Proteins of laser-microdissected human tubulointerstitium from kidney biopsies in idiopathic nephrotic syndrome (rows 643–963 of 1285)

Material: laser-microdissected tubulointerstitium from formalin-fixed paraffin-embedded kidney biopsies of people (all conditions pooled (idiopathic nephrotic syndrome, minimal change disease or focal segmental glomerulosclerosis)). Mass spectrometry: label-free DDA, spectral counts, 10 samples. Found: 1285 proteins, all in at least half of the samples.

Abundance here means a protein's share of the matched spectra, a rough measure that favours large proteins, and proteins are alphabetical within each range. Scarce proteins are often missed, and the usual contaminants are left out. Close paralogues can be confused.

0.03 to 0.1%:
Symbol	Protein
ACAD11	Acyl-CoA dehydrogenase family member 11
ACAD8	Isobutyryl-CoA dehydrogenase, mitochondrial
ACSM3	Acyl-coenzyme A synthetase ACSM3, mitochondrial
ALDH5A1	Succinate-semialdehyde dehydrogenase, mitochondrial
ATP6V0A1	V-type proton ATPase 116 kDa subunit a 1
BLVRB	Flavin reductase (NADPH)
BPHL	Serine hydrolase BPHL
BSG	Basigin
C1QBP	Complement component 1 Q subcomponent-binding protein, mitochondrial
CA1	Carbonic anhydrase 1
CAPG	Macrophage-capping protein
CAPZA2	F-actin-capping protein subunit alpha-2
CCT7	T-complex protein 1 subunit eta
CHCHD3	MICOS complex subunit MIC19
CISD1	CDGSH iron-sulfur domain-containing protein 1
CKAP4	Cytoskeleton-associated protein 4
COL12A1	Collagen alpha-1(XII) chain
COL15A1	Collagen alpha-1(XV) chain
COX5B	Cytochrome c oxidase subunit 5B, mitochondrial
CPA4	Carboxypeptidase A4
CPPED1	Serine/threonine-protein phosphatase CPPED1
CPT2	Carnitine O-palmitoyltransferase 2, mitochondrial
CTSA	Lysosomal protective protein
CYB5R3	NADH-cytochrome b5 reductase 3
CYC1	Cytochrome c1, heme protein, mitochondrial
DAO	D-amino-acid oxidase
DDAH2	Putative hydrolase DDAH2
DEFA3	Neutrophil defensin 3
DLAT	Dihydrolipoyllysine-residue acetyltransferase component of pyruvate dehydrogenase complex, mitochondrial
DNM2	Dynamin-2
DSTN	Destrin
ECHDC3	Enoyl-CoA hydratase domain-containing protein 3, mitochondrial
ECI2	Enoyl-CoA delta isomerase 2
EHD1	EH domain-containing protein 1
FMO1	Flavin-containing monooxygenase 1
FN3K	Fructosamine-3-kinase
FUS	RNA-binding protein FUS
GC	Vitamin D-binding protein
GCDH	Glutaryl-CoA dehydrogenase, mitochondrial
GLDC	Glycine dehydrogenase (decarboxylating), mitochondrial
GLOD4	Glyoxalase domain-containing protein 4
GNAI2	Guanine nucleotide-binding protein G(i) subunit alpha-2
GNPDA1	Glucosamine-6-phosphate deaminase 1
GSR	Glutathione reductase, mitochondrial
GSTK1	Glutathione S-transferase kappa 1
H1-5	Histone H1.5
HAO2	2-Hydroxyacid oxidase 2
HDGF	Hepatoma-derived growth factor
HGD	Homogentisate 1,2-dioxygenase
HMGB1	High mobility group protein B1
HNRNPDL	Heterogeneous nuclear ribonucleoprotein D-like
HNRNPH3	Heterogeneous nuclear ribonucleoprotein H3
HNRNPL	Heterogeneous nuclear ribonucleoprotein L
HRG	Histidine-rich glycoprotein
HSPA4	Heat shock 70 kDa protein 4
IARS1	Isoleucine--tRNA ligase, cytoplasmic
IGHG2	Immunoglobulin heavy constant gamma 2
ILF2	Interleukin enhancer-binding factor 2
IMPA2	Inositol monophosphatase 2
IRAG2	Inositol 1,4,5-triphosphate receptor associated 2
LMAN1	Protein ERGIC-53
LTA4H	Leukotriene A-4 hydrolase
LUM	Lumican
LYPLAL1	Lysophospholipase-like protein 1
MAP4	Microtubule-associated protein 4
MAT2B	Methionine adenosyltransferase 2 subunit beta
MSRA	Mitochondrial peptide methionine sulfoxide reductase
MUCL1	Mucin-like protein 1
MYO1C	Unconventional myosin-Ic
NAGK	N-acetyl-D-glucosamine kinase
NARS1	Asparagine--tRNA ligase, cytoplasmic
NCCRP1	F-box only protein 50
NME3	Nucleoside diphosphate kinase 3
NOP56	Nucleolar protein 56
OXCT1	Succinyl-CoA:3-ketoacid coenzyme A transferase 1, mitochondrial
P0DOX8	Immunoglobulin lambda-1 light chain
PA2G4	Proliferation-associated protein 2G4
PABPC1	Polyadenylate-binding protein 1
PCBD1	Pterin-4-alpha-carbinolamine dehydratase
PIGR	Polymeric immunoglobulin receptor
PPP1CA	Serine/threonine-protein phosphatase PP1-alpha catalytic subunit
PPP2R1A	Serine/threonine-protein phosphatase 2A 65 kDa regulatory subunit A alpha isoform
PRCP	Lysosomal Pro-X carboxypeptidase
PSMB4	Proteasome subunit beta type-4
PSME2	Proteasome activator complex subunit 2
PTGR1	Prostaglandin reductase 1
RAB10	Ras-related protein Rab-10
RAB14	Ras-related protein Rab-14
RAB1A	Ras-related protein Rab-1A
RAB6A	Ras-related protein Rab-6A
RHOA	Transforming protein RhoA
RPL11	Large ribosomal subunit protein uL5
RPL14	Large ribosomal subunit protein eL14
RPL18A	Large ribosomal subunit protein eL20
RPL22	Large ribosomal subunit protein eL22
RPL26L1	Ribosomal protein uL24-like
RPL36	Large ribosomal subunit protein eL36
RPL38	Large ribosomal subunit protein eL38
RPN2	Dolichyl-diphosphooligosaccharide--protein glycosyltransferase subunit 2
RPS16	Small ribosomal subunit protein uS9
RPS20	Small ribosomal subunit protein uS10
RTN4	Reticulon-4
S100A11	Protein S100-A11
S100A16	Protein S100-A16
SCARB2	Lysosome membrane protein 2
SDHB	Succinate dehydrogenase [ubiquinone] iron-sulfur subunit, mitochondrial
SLC22A8	Organic anion transporter 3
SLC27A2	Long-chain fatty acid transport protein 2
SLC5A12	Sodium-coupled monocarboxylate transporter 2
SLC5A2	Sodium/glucose cotransporter 2
SND1	Staphylococcal nuclease domain-containing protein 1
SNRPD2	Small nuclear ribonucleoprotein Sm D2
SOD3	Extracellular superoxide dismutase [Cu-Zn]
SRI	Sorcin
SRSF3	Serine/arginine-rich splicing factor 3
SRSF7	Serine/arginine-rich splicing factor 7
STX7	Syntaxin-7
SUCLA2	Succinate--CoA ligase [ADP-forming] subunit beta, mitochondrial
SUMF2	Inactive C-alpha-formylglycine-generating enzyme 2
SYNCRIP	Heterogeneous nuclear ribonucleoprotein Q
TMT1A	Thiol S-methyltransferase TMT1A
TPP1	Tripeptidyl-peptidase 1
UBE2N	Ubiquitin-conjugating enzyme E2 N
UBE2V1	Ubiquitin-conjugating enzyme E2 variant 1
UGP2	UTP--glucose-1-phosphate uridylyltransferase
XPNPEP2	Xaa-Pro aminopeptidase 2
YWHAG	14-3-3 protein gamma

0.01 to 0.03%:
Gene	Protein name
AARS1	Alanine--tRNA ligase, cytoplasmic
ACE	Angiotensin-converting enzyme
ACOT13	Acyl-coenzyme A thioesterase 13
ACP1	Low molecular weight phosphotyrosine protein phosphatase
ACY3	N-acyl-aromatic-L-amino acid amidohydrolase (carboxylate-forming)
ADH6	Alcohol dehydrogenase 6
AGL	Glycogen debranching enzyme
AHCYL2	Adenosylhomocysteinase 3
AHSG	Alpha-2-HS-glycoprotein
ALDH8A1	2-aminomuconic semialdehyde dehydrogenase
ALYREF	THO complex subunit 4
AMACR	Alpha-methylacyl-CoA racemase
AMN	Protein amnionless
AP2B1	AP-2 complex subunit beta
APEX1	DNA repair nuclease/redox regulator APEX1
AQP1	Aquaporin-1
ARHGAP1	Rho GTPase-activating protein 1
ARPC5L	Actin-related protein 2/3 complex subunit 5-like protein
ATP5PF	ATP synthase peripheral stalk subunit F6, mitochondrial
ATP6V0D1	V-type proton ATPase subunit d 1
BCKDHA	2-oxoisovalerate dehydrogenase subunit alpha, mitochondrial
BCKDHB	2-oxoisovalerate dehydrogenase subunit beta, mitochondrial
CAND1	Cullin-associated NEDD8-dissociated protein 1
CCT2	T-complex protein 1 subunit beta
CDHR2	Cadherin-related family member 2
CFH	Complement factor H
CIRBP	Cold-inducible RNA-binding protein
CKMT1A	Creatine kinase U-type, mitochondrial
CLYBL	Citramalyl-CoA lyase, mitochondrial
COMT	Catechol O-methyltransferase
COPB1	Coatomer subunit beta
COX6C	Cytochrome c oxidase subunit 6C
COX7A2	Cytochrome c oxidase subunit 7A2, mitochondrial
CPVL	Probable serine carboxypeptidase CPVL
CRYAA	Alpha-crystallin A chain
CST3	Cystatin-C
CTNND1	Catenin delta-1
CTSH	Pro-cathepsin H
DAB2	Disabled homolog 2
DAD1	Dolichyl-diphosphooligosaccharide--protein glycosyltransferase subunit DAD1
DARS2	Aspartate--tRNA ligase, mitochondrial
DDX5	Probable ATP-dependent RNA helicase DDX5
DHRS7	Dehydrogenase/reductase SDR family member 7
DHX15	ATP-dependent RNA helicase DHX15
DNPEP	Aspartyl aminopeptidase
DPP7	Dipeptidyl peptidase 2
DPT	Dermatopontin
DYNLL2	Dynein light chain 2, cytoplasmic
EIF4H	Eukaryotic translation initiation factor 4H
EIF6	Eukaryotic translation initiation factor 6
EML4	Echinoderm microtubule-associated protein-like 4
ENPEP	Glutamyl aminopeptidase
ERP44	Endoplasmic reticulum resident protein 44
F9	Coagulation factor IX
FBLN1	Fibulin-1
FREM2	FRAS1-related extracellular matrix protein 2
GALE	UDP-glucose 4-epimerase
GBA1	Lysosomal acid glucosylceramidase
GDPD3	Lysophospholipase D GDPD3
GLYATL1	Glycine N-acyltransferase-like protein 1
GNS	N-acetylglucosamine-6-sulfatase
GPD1L	Glycerol-3-phosphate dehydrogenase 1-like protein
GPT	Alanine aminotransferase 1
GSTA4	Glutathione S-transferase A4
GSTT1	Glutathione S-transferase theta-1
H1-10	Histone H1.10
H1-2	Histone H1.2
H2BC26	Histone H2B type 3-B
HAAO	3-hydroxyanthranilate 3,4-dioxygenase
HDHD3	Haloacid dehalogenase-like hydrolase domain-containing protein 3
HLA-A	HLA class I histocompatibility antigen, A alpha chain
HLA-C	HLA class I histocompatibility antigen, C alpha chain
HLA-DRB1	HLA class II histocompatibility antigen, DRB1 beta chain
HSDL2	Hydroxysteroid dehydrogenase-like protein 2
HYOU1	Hypoxia up-regulated protein 1
IARS2	Isoleucine--tRNA ligase, mitochondrial
IBA57	Iron-sulfur cluster assembly factor IBA57, mitochondrial
IDH3A	Isocitrate dehydrogenase [NAD] subunit alpha, mitochondrial
IGHM	Immunoglobulin heavy constant mu
IGKV3D-20	Immunoglobulin kappa variable 3D-20
IL36G	Interleukin-36 gamma
ITGA6	Integrin alpha-6
JCHAIN	Immunoglobulin J chain
LAMP2	Lysosome-associated membrane glycoprotein 2
LRBA	Lipopolysaccharide-responsive and beige-like anchor protein
LRRC47	Leucine-rich repeat-containing protein 47
MACROD1	ADP-ribose glycohydrolase MACROD1
MAL2	Protein MAL2
MAPRE1	Microtubule-associated protein RP/EB family member 1
MAT2A	S-adenosylmethionine synthase isoform type-2
MMUT	Methylmalonyl-CoA mutase, mitochondrial
MPST	3-mercaptopyruvate sulfurtransferase
MT-ND5	NADH-ubiquinone oxidoreductase chain 5
NACA	Nascent polypeptide-associated complex subunit alpha
NCSTN	Nicastrin
NDUFA13	NADH dehydrogenase [ubiquinone] 1 alpha subcomplex subunit 13
NDUFA2	NADH dehydrogenase [ubiquinone] 1 alpha subcomplex subunit 2
NDUFA6	NADH dehydrogenase [ubiquinone] 1 alpha subcomplex subunit 6
NDUFA8	NADH dehydrogenase [ubiquinone] 1 alpha subcomplex subunit 8
NDUFB4	NADH dehydrogenase [ubiquinone] 1 beta subcomplex subunit 4
NDUFC2	NADH dehydrogenase [ubiquinone] 1 subunit C2
NDUFS5	NADH dehydrogenase [ubiquinone] iron-sulfur protein 5
NIPSNAP2	Protein NipSnap homolog 2
NPC2	NPC intracellular cholesterol transporter 2
NUDT5	ADP-sugar pyrophosphatase
OGN	Mimecan
ORM1	Alpha-1-acid glycoprotein 1
P0DOX2	Immunoglobulin alpha-2 heavy chain
PAICS	Bifunctional phosphoribosylaminoimidazole carboxylase/phosphoribosylaminoimidazole succinocarboxamide synthetase
PARVA	Alpha-parvin
PCBP2	Poly(rC)-binding protein 2
PDCD6	Programmed cell death protein 6
PDZK1IP1	PDZK1-interacting protein 1
PFKM	ATP-dependent 6-phosphofructokinase, muscle type
PGLS	6-phosphogluconolactonase
PLBD1	Phospholipase B-like 1
PPL	Periplakin
PRDX4	Peroxiredoxin-4
PRELP	Prolargin
PRKAR2A	cAMP-dependent protein kinase type II-alpha regulatory subunit
PSMA2	Proteasome subunit alpha type-2
PSMB2	Proteasome subunit beta type-2
PSMB3	Proteasome subunit beta type-3
PSMB7	Proteasome subunit beta type-7
PSMB8	Proteasome subunit beta type-8
PSMC2	26S proteasome regulatory subunit 7
PTBP1	Polypyrimidine tract-binding protein 1
PTGES3	Prostaglandin E synthase 3
PURA	Transcriptional activator protein Pur-alpha
QARS1	Glutamine--tRNA ligase
RBM14	RNA-binding protein 14
RNASE7	Ribonuclease 7
RO60	RNA-binding protein RO60
RPL19	Large ribosomal subunit protein eL19
RPL21	Large ribosomal subunit protein eL21
RPL30	Large ribosomal subunit protein eL30
RPL34	Large ribosomal subunit protein eL34
RPL9	Large ribosomal subunit protein uL6
RPS10	Small ribosomal subunit protein eS10
RPS17	Small ribosomal subunit protein eS17
RPS21	Small ribosomal subunit protein eS21
RPS23	Small ribosomal subunit protein uS12
RPS27	Small ribosomal subunit protein eS27
RPS5	Small ribosomal subunit protein uS7
S100A4	Protein S100-A4
SCIN	Scinderin
SCP2	Sterol carrier protein 2
SCRN2	Secernin-2
SEC11A	Signal peptidase complex catalytic subunit SEC11A
SEC31A	Protein transport protein Sec31A
SEPTIN11	Septin-11
SEPTIN2	Septin-2
SERPINB1	Leukocyte elastase inhibitor
SERPINB13	Serpin B13
SERPINB8	Serpin B8
SERPING1	Plasma protease C1 inhibitor
SERPINH1	Serpin H1
SFN	14-3-3 protein sigma
SIAE	Sialate O-acetylesterase
SLC22A2	Solute carrier family 22 member 2
SLC25A10	Mitochondrial dicarboxylate carrier
SLC25A12	Electrogenic aspartate/glutamate antiporter SLC25A12, mitochondrial
SLC25A6	ADP/ATP translocase 3
SLC3A1	Amino acid transporter heavy chain SLC3A1
SLIRP	SRA stem-loop-interacting RNA-binding protein, mitochondrial
SNRPD1	Small nuclear ribonucleoprotein Sm D1
SNRPD3	Small nuclear ribonucleoprotein Sm D3
SPR	Sepiapterin reductase
SRSF10	Serine/arginine-rich splicing factor 10
SRSF9	Serine/arginine-rich splicing factor 9
SSBP1	Single-stranded DNA-binding protein, mitochondrial
STIP1	Stress-induced-phosphoprotein 1
STOML2	Stomatin-like protein 2, mitochondrial
SUB1	Activated RNA polymerase II transcriptional coactivator p15
SUSD2	Sushi domain-containing protein 2
SYNGR2	Synaptogyrin-2
SYPL1	Synaptophysin-like protein 1
TARS1	Threonine--tRNA ligase 1, cytoplasmic
THBS1	Thrombospondin-1
TMED10	Transmembrane emp24 domain-containing protein 10
TMEM43	Transmembrane protein 43
TPD52L2	Tumor protein D54
TPMT	Thiopurine S-methyltransferase
TRA2B	Transformer-2 protein homolog beta
TRIM28	Transcription intermediary factor 1-beta
TXNDC17	Thioredoxin domain-containing protein 17
TYMP	Thymidine phosphorylase
UGT1A9	UDP-glucuronosyltransferase 1A9
UPB1	Beta-ureidopropionase
USO1	General vesicular transport factor p115
VAMP2	Vesicle-associated membrane protein 2
VARS1	Valine--tRNA ligase
VPS26A	Vacuolar protein sorting-associated protein 26A
YWHAQ	14-3-3 protein theta